== EXOC6 (Exocyst complex component 6), Homo sapiens (entries 1 to 187 of 375) ==

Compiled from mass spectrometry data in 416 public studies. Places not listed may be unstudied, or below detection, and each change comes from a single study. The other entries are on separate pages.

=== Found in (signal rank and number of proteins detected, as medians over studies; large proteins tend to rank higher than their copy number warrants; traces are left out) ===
* LM2 cells; rank 1400 of 7400 (1 study)
* glioma stem cells; rank 1400 of 7000 (3 studies, 1200 to 3900)
* TEX cells; rank 1400 of 6800 (1 study)
* THP-1 macrophages (Homo sapiens with Vaccinia virus); rank 1500 of 7200 (1 study)
* A549 cells (Homo sapiens with Simian adenovirus Y25 with Severe acute respiratory syndrome coronavirus 2); rank 1600 of 6400 (1 study)
* TT cells; rank 1900 of 8100 (1 study)
* MAST109 cells; rank 2000 of 8700 (1 study)
* MCF7 and T47D cells; rank 1900 of 7400 (1 study)
* LS180 cells; rank 2300 of 11000 (1 study)
* A549-hACE2 cells; rank 1900 of 6700 (1 study)
* A549-hACE2 cells (Homo sapiens with Severe acute respiratory syndrome coronavirus 2); rank 1900 of 6700 (1 study)
* Mast97 cells; rank 2200 of 8700 (1 study)
* NCI-H660 cells; rank 2400 of 9500 (1 study)
* T-ALL cells; rank 2100 of 7500 (1 study)
* KCNR cells; rank 2400 of 8700 (1 study)
* SNU-423 cells; rank 2100 of 6600 (1 study)
* SNU-C5 cells (Homo sapiens with Escherichia coli); rank 2600 of 9100 (1 study)
* Panc 10.05 cells; rank 2000 of 5500 (1 study)
* PSN1 cells; rank 2700 of 8900 (1 study)
* SNU-C5 cells; rank 2600 of 8000 (1 study)
* prostate cancer organoids; rank 2500 of 7100 (1 study)
* NALM-6 cells; rank 2700 of 8100 (1 study)
* GSC456 glioblastoma stem cells; rank 2500 of 7000 (1 study)
* blood; rank 1800 of 3400 (1 study)
* sperm; rank 2500 of 6800 (2 studies, 2200 to 2800)
* HUVEC; rank 2800 of 8500 (3 studies, 2500 to 3100)
* KM12 cells; rank 2600 of 6700 (1 study)
* hTERT RPE-1 cells; rank 2700 of 7100 (3 studies, 2100 to 4000)
* RC-K8 cells; rank 2800 of 7800 (1 study)
* endothelial colony forming cells; rank 2900 of 8300 (1 study)
* THP-1 macrophages; rank 2500 of 6000 (2 studies, 1600 to 3400)
* lymphoma cell lines; rank 3100 of 9100 (1 study)
* HFFF2 cells (Homo sapiens with Human betaherpesvirus 5); rank 2700 of 6800 (1 study)
* MOLT-4 cells; rank 2400 of 5600 (2 studies, 2000 to 2900)
* VCaP cells; rank 2700 of 7100 (1 study)
* MM.1S cells; rank 2800 of 7600 (2 studies, 2100 to 3600)
* blood neutrophils; rank 2100 of 4000 (7 studies, 590 to 2800)
* NCI-H1568 cells; rank 2800 of 7200 (1 study)
* Hep3B2.1-7 cells; rank 2700 of 6600 (1 study)
* liver sinusoidal endothelial cells; rank 2700 of 6800 (1 study)
* bone marrow plasma cells; rank 2500 of 5900 (1 study)
* H441 cells; rank 2900 of 7700 (2 studies)
* nasal mucosa; rank 2100 of 4000 (1 study)
* blood outgrowth endothelial cells; rank 3000 of 8300 (1 study)
* endothelial cells; rank 2200 of 4300 (1 study)
* Flp-In 293 cells; rank 2900 of 7700 (1 study)
* iPSC-derived microglia; rank 2700 of 6700 (2 studies, 1800 to 3700)
* A549 cells (Homo sapiens with Severe acute respiratory syndrome coronavirus 2); rank 2600 of 6000 (2 studies, 2200 to 3000)
* JJN-3 cells; rank 3100 of 8400 (1 study)
* liver endothelial cells; rank 3100 of 8400 (1 study)
* HFFF2 cells; rank 2800 of 6700 (1 study)
* 293T cells (Homo sapiens with Severe acute respiratory syndrome coronavirus 2); rank 3000 of 7600 (1 study)
* cardiac endothelial cells; rank 3100 of 8400 (1 study)
* monocyte-derived macrophages; rank 2600 of 5700 (3 studies, 1400 to 3400)
* Flp-In T-REx 293 cells; rank 3100 of 8300 (1 study)
* iPSC-derived macrophages; rank 2900 of 7200 (2 studies, 2100 to 3700)
* OE33 cells; rank 2100 of 3700 (1 study)
* aortic endothelial cells; rank 3200 of 8600 (1 study)
* 293T cells; rank 3000 of 7600 (1 study)
* SW1463 cells; rank 3200 of 8600 (1 study)
* T2 cells; rank 2400 of 4700 (1 study)
* H460 cells; rank 2800 of 6500 (1 study)
* lung endothelial cells; rank 3200 of 8500 (1 study)
* dermal microvascular endothelial cells; rank 2900 of 6700 (2 studies, 2500 to 3200)
* iPSC-derived cortical neurons; rank 2600 of 5500 (2 studies, 2300 to 2900)
* glioblastoma stem cells; rank 2100 of 3400 (1 study)
* iPSC-derived neuronal cells; rank 3100 of 7600 (1 study)
* dermal lymphatic endothelial cells; rank 2400 of 4600 (1 study)
* T-REx-293 cells; rank 3000 of 7100 (2 studies, 2700 to 3200)
* A549 cells (Homo sapiens with Influenza A virus); rank 3300 of 8600 (3 studies, 2600 to 3500)
* A549 cells; rank 3100 of 7200 (19 studies, middle half 2600 to 3700)
* kidney endothelial cells; rank 3300 of 8500 (1 study)
* Kasumi-1 cells; rank 2600 of 5000 (2 studies, 2000 to 3200)
* low-grade serous ovarian cancer cells; rank 2100 of 3400 (1 study)
* colorectal cancer organoids; rank 2900 of 6300 (2 studies, 1900 to 3900)
* A673 cells; rank 2800 of 5900 (2 studies, 2400 to 3200)
* brain endothelial cells; rank 3400 of 8500 (1 study)
* HT-29 cells; rank 3500 of 9100 (3 studies, 3300 to 3600)
* HAP1 cells; rank 3100 of 7100 (9 studies, middle half 2200 to 3900)
* SEM cells; rank 3300 of 8100 (1 study)
* A2780 cells; rank 3200 of 7600 (2 studies, 2400 to 4100)
* cultured breast cell line; rank 3100 of 6900 (1 study)
* SH-SY5Y cells; rank 3200 of 7500 (11 studies, middle half 3000 to 4400)
* MCF-7 cells; rank 3200 of 7200 (13 studies, middle half 3000 to 4200)
* NCI-H929 cells; rank 3500 of 8500 (1 study)
* HaCaT cells (Homo sapiens with Human alphaherpesvirus 1); rank 2900 of 5800 (1 study)
* LS1034 cells; rank 3300 of 7900 (1 study)
* SK-MEL-147 cells; rank 3400 of 8000 (1 study)
* lung; rank 3700 of 9800 (2 studies, 3400 to 4100)
* mesangial cells; rank 3100 of 6800 (1 study)
* Calu-3 cells (Homo sapiens with Severe acute respiratory syndrome coronavirus 2); rank 3300 of 7400 (3 studies, 3200 to 3700)
* OVCAR-8 cells; rank 3000 of 6300 (2 studies, 2700 to 3400)
* cerebral cortex; rank 2900 of 5600 (1 study)
* 1321N1 cells; rank 4000 of 11000 (1 study)
* T47D cells; rank 3000 of 5900 (3 studies, 2400 to 3200)
* neutrophils; rank 2200 of 3200 (3 studies, 2100 to 2500)
* HEK293 cells; rank 3200 of 7100 (26 studies, middle half 2900 to 3900)
* KBM-7 cells; rank 3400 of 7500 (1 study)
* MIA PaCa-2 cells; rank 3200 of 7000 (3 studies, 2700 to 5200)
* iPSC-derived neural cells; rank 3500 of 8300 (1 study)
* peripheral blood mononuclear cells; rank 3000 of 6100 (4 studies, 2400 to 4000)
* PANC-1 cells; rank 3500 of 7800 (3 studies, 3200 to 4300)
* pancreatic islets; rank 3000 of 5800 (2 studies, 2100 to 3900)
* RKO cells; rank 3300 of 7100 (4 studies, 2600 to 3400)
* GP2d cells; rank 3100 of 6200 (1 study)
* HEK293T cells; rank 3300 of 7200 (18 studies, middle half 2700 to 3500)
* NB1 cells; rank 3600 of 8300 (2 studies, 3500 to 3700)
* microglia; rank 3400 of 7200 (1 study)
* COR-L24 cells; rank 3600 of 8500 (1 study)
* A549 cells (Homo sapiens with Influenza B virus); rank 2900 of 5300 (1 study)
* liver; rank 3300 of 6900 (2 studies, 3100 to 3500)
* placenta barrier model; rank 3400 of 7000 (1 study)
* testis; rank 3000 of 5700 (1 study)
* prefrontal cortex; rank 3700 of 8500 (1 study)
* Ramos cells; rank 3300 of 6700 (2 studies, 2700 to 3800)
* pelvis; rank 3000 of 5400 (1 study)
* SK-N-BE(2) cells; rank 3500 of 7600 (1 study)
* ARPE-19 cells; rank 3700 of 8300 (1 study)
* cerebral organoids; rank 3500 of 7300 (2 studies, 2500 to 4500)
* Huh7 cells (Homo sapiens with Severe acute respiratory syndrome coronavirus 2); rank 3500 of 7600 (1 study)
* HFFF-TERT fibroblasts (Homo sapiens with Human betaherpesvirus 5); rank 3600 of 7800 (1 study)
* thoracic aorta; rank 3400 of 6800 (1 study)
* DLD-1 cells; rank 3900 of 8900 (3 studies, 3800 to 4500)
* HL-60 cells; rank 3100 of 5800 (2 studies, 2800 to 3500)
* K029A cells; rank 3300 of 6300 (1 study)
* Calu-3 cells; rank 3600 of 7400 (2 studies, 3200 to 3900)
* THP-1 cells; rank 3200 of 6100 (8 studies, middle half 2600 to 3900)
* PC-3 cells; rank 3800 of 8300 (2 studies, 3300 to 4300)
* EA.hy926 cells; rank 3700 of 7900 (2 studies, 2800 to 4600)
* leukemic stem/progenitor cells; rank 3700 of 7800 (1 study)
* Caco-2 cells (Homo sapiens with Severe acute respiratory syndrome coronavirus 2); rank 3600 of 7400 (1 study)
* brain microvascular endothelial cells; rank 3400 of 6500 (2 studies, 3200 to 3600)
* MelJuSo cells; rank 3400 of 6700 (1 study)
* OCI-Ly1 cells; rank 3700 of 7900 (1 study)
* germinal vesicle oocytes; rank 3300 of 6000 (1 study)
* SW620 cells; rank 3500 of 6800 (3 studies, 3200 to 3600)
* cultured cancer cells; rank 3900 of 8300 (1 study)
* glioblastoma cells; rank 3900 of 8700 (2 studies, 2800 to 5100)
* MV4-11 cells; rank 3600 of 7000 (4 studies, 2500 to 4500)
* peripheral blood leukocytes; rank 2700 of 4100 (1 study)
* monocytes; rank 2600 of 3900 (1 study)
* hippocampal graft (Homo sapiens with Mus musculus); rank 3700 of 7600 (1 study)
* MEG-01 cells; rank 3600 of 7300 (2 studies, 3300 to 4000)
* A375 cells; rank 3800 of 8000 (4 studies, 2800 to 4500)
* ME-1 cells; rank 3300 of 5800 (1 study)
* A549-ACE2 cells (Homo sapiens with Severe acute respiratory syndrome-related coronavirus); rank 3000 of 4800 (1 study)
* pancreas; rank 3200 of 5400 (2 studies, 2600 to 3700)
* MOLM-13 cells; rank 3800 of 7600 (2 studies, 3600 to 4000)
* HEK293 Flp-In cells; rank 4000 of 8400 (1 study)
* mobilized peripheral blood CD34+ cells; rank 4000 of 8300 (1 study)
* Huh1 cells; rank 3300 of 5900 (2 studies, 2300 to 4400)
* KM12SM cells; rank 3600 of 6700 (1 study)
* HT-1080 cells; rank 4000 of 8500 (2 studies, 3900 to 4100)
* CD34+ hematopoietic stem/progenitor cells; rank 3600 of 7000 (1 study)
* LNCaP cells; rank 4100 of 8800 (1 study)
* SUM159PT cells; rank 3600 of 6800 (2 studies, 3200 to 4000)
* U937 cells; rank 3600 of 6800 (2 studies, 3500 to 3800)
* umbilical vein endothelial cells; rank 3300 of 5900 (3 studies, 750 to 3700)
* SK-MEL-2 cells; rank 3900 of 8000 (1 study)
* Mono-Mac-6 cells; rank 3400 of 6000 (1 study)
* IMR-90 cells; rank 3800 of 7500 (1 study)
* MDA-MB-468 cells; rank 4000 of 8200 (2 studies, 3500 to 4500)
* LS174T cells; rank 3400 of 6000 (1 study)
* AML cells; rank 3300 of 5400 (2 studies, 2800 to 3700)
* HCCLM3 cells; rank 3400 of 5800 (1 study)
* skin-derived mast cells; rank 2800 of 4100 (1 study)
* KM12C cells; rank 3700 of 6800 (1 study)
* cortical organoids; rank 3500 of 6100 (1 study)
* intestinal epithelial cell monolayers; rank 3300 of 5500 (1 study)
* MRC-5 cells; rank 3500 of 5900 (1 study)
* K562 cells; rank 3800 of 7100 (15 studies, middle half 2700 to 4000)
* NCI-H1975 cells; rank 4000 of 7900 (1 study)
* colon organoids; rank 3300 of 5400 (2 studies, 2200 to 4500)
* A549-ACE2 cells; rank 3100 of 4700 (2 studies, 2700 to 3600)
* patient-derived tumoroids; rank 3700 of 6600 (1 study)
* KG-1 cells; rank 3500 of 6000 (1 study)
* A549-ACE2 cells (Homo sapiens with Severe acute respiratory syndrome coronavirus 2); rank 3200 of 5000 (2 studies, 2900 to 3500)
* cancer cell lines; rank 3800 of 6900 (2 studies, 3300 to 4300)
* kidney tubular epithelial cells; rank 4400 of 9200 (1 study)
* temporal cortex; rank 3300 of 5300 (1 study)
* MRC-5 cells (Homo sapiens with Simian adenovirus Y25 with Severe acute respiratory syndrome coronavirus 2); rank 3500 of 5900 (1 study)
* Huh7 cells (Homo sapiens with MERS coronavirus); rank 3800 of 6900 (1 study)
* HaCaT cells; rank 4200 of 8400 (3 studies, 2900 to 5200)
* MDA-MB-231 cells; rank 3800 of 6800 (10 studies, middle half 3400 to 4100)
* pancreatic cancer cells; rank 3900 of 7000 (2 studies, 3300 to 4500)
* U1 cells (Homo sapiens with Human immunodeficiency virus 1); rank 3700 of 6400 (1 study)
* BT-474 cells; rank 3600 of 6100 (3 studies, 3100 to 3800)